SENP8 (Sentrin-specific protease 8) in Macaca mulatta

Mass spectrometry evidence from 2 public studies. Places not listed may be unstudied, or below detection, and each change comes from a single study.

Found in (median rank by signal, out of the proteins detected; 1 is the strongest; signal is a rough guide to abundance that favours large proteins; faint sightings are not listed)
thyroid gland [#1600 of 5000 (1 study)]
seminal plasma [#960 of 1600 (1 study)]
pituitary gland [#3500 of 7200 (1 study)]